Protein abundance in whole-cell lysates of Saccharomyces cerevisiae strains with and without mitochondrial proteotoxic stress [1-183 of 1100]

Wild-type baker's yeast and two strains carrying galactose-inducible, misfolding-prone stressor proteins were grown on raffinose. One stressor protein is targeted to the mitochondrial intermembrane space and the other to the mitochondrial matrix. Half of each culture was switched on with galactose for 12 hours and the rest left uninduced, and soluble whole-cell lysates were analysed together here. Raffinose supports both fermentation and respiration, and galactose additionally switches on the GAL genes that metabolise it.

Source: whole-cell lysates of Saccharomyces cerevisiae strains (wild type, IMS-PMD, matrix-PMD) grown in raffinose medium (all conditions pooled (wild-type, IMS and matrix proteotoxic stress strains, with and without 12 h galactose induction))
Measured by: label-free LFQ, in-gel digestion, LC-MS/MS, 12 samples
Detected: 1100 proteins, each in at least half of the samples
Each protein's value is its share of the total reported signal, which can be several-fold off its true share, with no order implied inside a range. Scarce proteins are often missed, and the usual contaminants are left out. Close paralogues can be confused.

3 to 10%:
ADH1 Alcohol dehydrogenase 1 [P00330]
CDC19 Pyruvate kinase 1 [P00549]
ENO2 Enolase 2 [P00925]
PDC1 Pyruvate decarboxylase isozyme 1 [P06169]
PGK1 Phosphoglycerate kinase [P00560]
SSA1 Heat shock protein SSA1 [P10591]
TDH3 Glyceraldehyde-3-phosphate dehydrogenase 3 [P00359]

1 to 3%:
ATP2 ATP synthase subunit beta, mitochondrial [P00830]
ENO1 Enolase 1 [P00924]
FBA1 Fructose-bisphosphate aldolase [P14540]
GPM1 Phosphoglycerate mutase 1 [P00950]
HSC82 ATP-dependent molecular chaperone HSC82 [P15108]
HXK1 Hexokinase-1 [P04806]
PGI1 Glucose-6-phosphate isomerase [P12709]
TDH1 Glyceraldehyde-3-phosphate dehydrogenase 1 [P00360]
TEF1 Elongation factor 1-alpha [P02994]

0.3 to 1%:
ACO1 Aconitate hydratase, mitochondrial [P19414]
ACT1 Actin [P60010]
ALD4 Potassium-activated aldehyde dehydrogenase, mitochondrial [P46367]
ALD6 Magnesium-activated aldehyde dehydrogenase, cytosolic [P54115]
ASC1 Small ribosomal subunit protein RACK1 [P38011]
ATP1 ATP synthase subunit alpha, mitochondrial [P07251]
BMH1 Protein BMH1 [P29311]
CIT1 Citrate synthase, mitochondrial [P00890]
CPR1 Peptidyl-prolyl cis-trans isomerase [P14832]
EFT1 Elongation factor 2 [P32324]
FAS1 Fatty acid synthase subunit beta [P07149]
FAS2 Fatty acid synthase subunit alpha [P19097]
GAL1 Galactokinase [P04385]
GAL10 Bifunctional protein GAL10 [P04397]
GND1 6-phosphogluconate dehydrogenase, decarboxylating 1 [P38720]
HSP26 Heat shock protein 26 [P15992]
HSP60 Heat shock protein 60, mitochondrial [P19882]
HXK2 Hexokinase-2 [P04807]
ILV5 Ketol-acid reductoisomerase, mitochondrial [P06168]
IPP1 Inorganic pyrophosphatase [P00817]
LPD1 Dihydrolipoyl dehydrogenase, mitochondrial [P09624]
MDH1 Malate dehydrogenase, mitochondrial [P17505]
MET6 5-methyltetrahydropteroyltriglutamate--homocysteine methyltransferase [P05694]
MMF1 Protein MMF1, mitochondrial [P40185]
PFK1 ATP-dependent 6-phosphofructokinase subunit alpha [P16861]
PGM2 Phosphoglucomutase 2 [P37012]
POR1 Non-selective voltage-gated ion channel 1 [P04840]
PSA1 Mannose-1-phosphate guanyltransferase [P41940]
SAH1 Adenosylhomocysteinase [P39954]
SSB2 Ribosome-associated molecular chaperone SSB2 [P40150]
SSC1 Import motor subunit, mitochondrial [P0CS90]
TAL1 Transaldolase [P15019]
TPI1 Triosephosphate isomerase [P00942]
TSA1 Peroxiredoxin TSA1 [P34760]
YNK1 Nucleoside diphosphate kinase [P36010]

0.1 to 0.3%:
AAT2 Aspartate aminotransferase, cytoplasmic [P23542]
ABP1 Actin-binding protein [P15891]
ACH1 Acetyl-CoA hydrolase [P32316]
ADE17 Bifunctional purine biosynthesis protein ADE17 [P38009]
ADH6 NADP-dependent alcohol dehydrogenase 6 [Q04894]
ADK1 Adenylate kinase [P07170]
ARA1 D-arabinose dehydrogenase [NAD(P)+] heavy chain [P38115]
ARO8 Aromatic/aminoadipate aminotransferase 1 [P53090]
CDC48 Cell division control protein 48 [P25694]
COF1 Cofilin [Q03048]
COR1 Cytochrome b-c1 complex subunit 1, mitochondrial [P07256]
CYS3 Cystathionine gamma-lyase [P31373]
CYS4 Cystathionine beta-synthase [P32582]
DPS1 Aspartate--tRNA ligase, cytoplasmic [P04802]
ECM33 Cell wall protein ECM33 [P38248]
EFB1 Elongation factor 1-beta [P32471]
EGD2 Nascent polypeptide-associated complex subunit alpha [P38879]
EHT1 Medium-chain fatty acid ethyl ester synthase/esterase 2 [P38295]
ERG10 Acetyl-CoA acetyltransferase [P41338]
FPR1 FK506-binding protein 1 [P20081]
GAL7 Galactose-1-phosphate uridylyltransferase [P08431]
GCY1 Glycerol 2-dehydrogenase (NADP(+)) [P14065]
GDH1 NADP-specific glutamate dehydrogenase 1 [P07262]
GLK1 Glucokinase-1 [P17709]
GPH1 Glycogen phosphorylase [P06738]
GRS1 Glycine--tRNA ligase 1, mitochondrial [P38088]
HHF1 Histone H4 [P02309]
HOM2 Aspartate-semialdehyde dehydrogenase [P13663]
HOM6 Homoserine dehydrogenase [P31116]
HSP10 10 kDa heat shock protein, mitochondrial [P38910]
HSP104 Heat shock protein 104 [P31539]
HYP2 Eukaryotic translation initiation factor 5A-1 [P23301]
IDH1 Isocitrate dehydrogenase [NAD] subunit 1, mitochondrial [P28834]
IDH2 Isocitrate dehydrogenase [NAD] subunit 2, mitochondrial [P28241]
IDP1 Isocitrate dehydrogenase [NADP], mitochondrial [P21954]
KAR2 Endoplasmic reticulum chaperone BiP [P16474]
KGD1 2-oxoglutarate dehydrogenase, mitochondrial [P20967]
LAP3 Cysteine proteinase 1, mitochondrial [Q01532]
LEU4 2-isopropylmalate synthase [P06208]
LSP1 Sphingolipid long chain base-responsive protein LSP1 [Q12230]
LYS9 Saccharopine dehydrogenase [NADP(+), L-glutamate-forming] [P38999]
MCR1 NADH-cytochrome b5 reductase 2 [P36060]
MET17 Homocysteine/cysteine synthase [P06106]
OYE2 NADPH dehydrogenase 2 [Q03558]
PAB1 Polyadenylate-binding protein, cytoplasmic and nuclear [P04147]
PDB1 Pyruvate dehydrogenase E1 component subunit beta, mitochondrial [P32473]
PDI1 Protein disulfide-isomerase [P17967]
PEP4 Saccharopepsin [P07267]
PET9 ADP,ATP carrier protein 2 [P18239]
PFK2 ATP-dependent 6-phosphofructokinase subunit beta [P16862]
PIL1 Sphingolipid long chain base-responsive protein PIL1 [P53252]
PST2 Protoplast secreted protein 2 [Q12335]
PYC2 Pyruvate carboxylase 2 [P32327]
QCR2 Cytochrome b-c1 complex subunit 2, mitochondrial [P07257]
RNR2 Ribonucleoside-diphosphate reductase small chain 1 [P09938]
RNR4 Ribonucleoside-diphosphate reductase small chain 2 [P49723]
RPL12B/RPL12A Large ribosomal subunit protein uL11B [P0CX54]
RPL20B/RPL20A Large ribosomal subunit protein eL20B [P0CX24]
RPL25 Large ribosomal subunit protein uL23 [P04456]
RPL27B/RPL27A Large ribosomal subunit protein eL27B [P0C2H7]
RPL3 Large ribosomal subunit protein uL3 [P14126]
RPL30 Large ribosomal subunit protein eL30 [P14120]
RPL31A Large ribosomal subunit protein eL31A [P0C2H8]
RPL4A Large ribosomal subunit protein uL4A [P10664]
RPL6A Large ribosomal subunit protein eL6A [Q02326]
RPL7A Large ribosomal subunit protein uL30A [P05737]
RPL8B Large ribosomal subunit protein eL8B [P29453]
RPL9A Large ribosomal subunit protein uL6A [P05738]
RPP0 Large ribosomal subunit protein uL10 [P05317]
RPS0A Small ribosomal subunit protein uS2A [P32905]
RPS10A/RPS10B Small ribosomal subunit protein eS10A [Q08745]
RPS12 Small ribosomal subunit protein eS12 [P48589]
RPS16B/RPS16A Small ribosomal subunit protein uS9B [P0CX52]
RPS17B/RPS17A Small ribosomal subunit protein eS17B [P14127]
RPS18B/RPS18A Small ribosomal subunit protein uS13B [P0CX56]
RPS19B/RPS19A Small ribosomal subunit protein eS19B [P07281]
RPS1B Small ribosomal subunit protein eS1B [P23248]
RPS20 Small ribosomal subunit protein uS10 [P38701]
RPS3 Small ribosomal subunit protein uS3 [P05750]
RPS31/RPL40B/RPL40A/… Ubiquitin-ribosomal protein eS31 fusion protein [P05759]
RPS4B/RPS4A Small ribosomal subunit protein eS4B [P0CX36]
RPS5 Small ribosomal subunit protein uS7 [P26783]
RPS6B/RPS6A Small ribosomal subunit protein eS6B [P0CX38]
RPS7A Small ribosomal subunit protein eS7A [P26786]
RPS9B Small ribosomal subunit protein uS4B [P05755]
SES1 Serine--tRNA ligase, cytoplasmic [P07284]
SHM2 Serine hydroxymethyltransferase, cytosolic [P37291]
SOD1 Superoxide dismutase [Cu-Zn] [P00445]
SOD2 Superoxide dismutase [Mn], mitochondrial [P00447]
SSA2 Heat shock protein SSA2 [P10592]
SSE1 Heat shock protein homolog SSE1 [P32589]
STI1 Heat shock protein STI1 [P15705]
THR4 Threonine synthase [P16120]
TIF1 ATP-dependent RNA helicase eIF4A [P10081]
TKL1 Transketolase 1 [P23254]
TMA19 Translationally-controlled tumor protein homolog [P35691]
TRX1 Thioredoxin-1 [P22217]
TRX2 Thioredoxin-2 [P22803]
UGP1 UTP--glucose-1-phosphate uridylyltransferase [P32861]
VAS1 Valine--tRNA ligase, mitochondrial [P07806]
VMA1 V-type proton ATPase catalytic subunit A [P17255]
VMA2 V-type proton ATPase subunit B [P16140]
YDL124W NADPH-dependent alpha-keto amide reductase [Q07551]
YGP1 Protein YGP1 [P38616]
YHB1 Flavohemoprotein [P39676]
YNR034W-A Uncharacterized protein YNR034W-A [Q3E841]

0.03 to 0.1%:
ADE13 Adenylosuccinate lyase [Q05911]
ADO1 Adenosine kinase [P47143]
AHP1 Peroxiredoxin AHP1 [P38013]
APE2 Aminopeptidase 2, mitochondrial [P32454]
ERG20 Farnesyl pyrophosphate synthase [P08524]
GSP2 GTP-binding nuclear protein GSP2/CNR2 [P32836]
HTB2/HTB1 Histone H2B.2 [P02294]
PMA1/PMA2 Plasma membrane ATPase 1 [P05030]
RPL10 Large ribosomal subunit protein uL16 [P41805]
RPL13B/RPL13A Large ribosomal subunit protein eL13B [P40212]
RPL17B Large ribosomal subunit protein uL22B [P46990]
RPL26A Large ribosomal subunit protein uL24A [P05743]
RPL2B/RPL2A Large ribosomal subunit protein uL2B [P0CX46]
RPL36B Large ribosomal subunit protein eL36B [O14455]
RPL38 Large ribosomal subunit protein eL38 [P49167]
RPL5 Large ribosomal subunit protein uL18 [P26321]
RPP2B Large ribosomal subunit protein P2B [P02400]
RPS13 Small ribosomal subunit protein uS15 [P05756]
RPS14A Small ribosomal subunit protein uS11A [P06367]
RPS22B/RPS22A Small ribosomal subunit protein uS8B [Q3E7Y3]
RPS24B/RPS24A Small ribosomal subunit protein eS24B [P0CX32]
RPS8B/RPS8A Small ribosomal subunit protein eS8B [P0CX40]
STM1 Suppressor protein STM1 [P39015]
TDH2 Glyceraldehyde-3-phosphate dehydrogenase 2 [P00358]
TRR1 Thioredoxin reductase 1 [P29509]
ZWF1 Glucose-6-phosphate 1-dehydrogenase [P11412]

Glycolytic and fermentative enzymes such as PGK1, TDH3, ENO2, CDC19, PDC1 and ADH1 lead the list, alongside the cytosolic Hsp70 SSA1 and mitochondrial proteins including ATP synthase subunits, SSC1, HSP60 and citrate synthase. Galactokinase GAL1 and the bifunctional enzyme GAL10 rank high because half of the cultures were induced with galactose for 12 hours. The list pools stressed and unstressed cultures, so it describes a mixture of conditions and not any single one.